Title: Arabidopsis thaliana PP2AB1 Serine/threonine protein phosphatase 2A 55 kDa regulatory subunit B alpha isoform [Q38821]

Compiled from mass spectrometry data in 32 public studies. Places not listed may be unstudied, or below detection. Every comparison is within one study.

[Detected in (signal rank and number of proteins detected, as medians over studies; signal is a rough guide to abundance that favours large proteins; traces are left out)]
  cell suspension culture | no. 1000 of 4800 (1 study)
  seed | no. 2000 of 7800 (1 study)
  root | no. 2300 of 6600 (5 studies, 1700 to 4600)
  seedling | no. 2200 of 4900 (12 studies, middle half 1700 to 2400)
  shoot | no. 2400 of 5200 (4 studies, 1800 to 2700)
  whole plant | no. 2300 of 4600 (3 studies, 1900 to 3100)
  cultured cells | no. 2000 of 3500 (3 studies, 1500 to 2100)
  leaf | no. 2000 of 3000 (3 studies, 1700 to 2200)
  rosette | no. 2300 of 3800 (3 studies, 840 to 2700)

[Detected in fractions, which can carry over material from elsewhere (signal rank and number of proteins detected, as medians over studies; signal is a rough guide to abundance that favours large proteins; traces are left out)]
  cell suspension culture, soluble fraction | no. 1100 of 6000 (1 study)

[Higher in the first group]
  Arabidopsis thaliana plants | nitrogen starvation vs control with nitrogen, in atg5 knockout | 1.7× (n=4)
  Arabidopsis thaliana plants | nitrogen starvation vs control with nitrogen, in atg7 knockout | 1.8× (n=4)
  Arabidopsis thaliana plants | nitrogen starvation vs control with nitrogen, in atg8 nine-gene mutant | 1.8× (n=4)

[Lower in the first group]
  seeds of Arabidopsis thaliana accession Cvi-0 | imbibed (48 h) vs after-ripened seeds, monosomal fraction | 2.5× (n=3)

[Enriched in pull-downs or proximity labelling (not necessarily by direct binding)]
  anti-GFP pull-downs from Arabidopsis thaliana seedlings | GFP-FREE1 pull-down vs GFP alone | quantified only in GFP-FREE1 (n=3)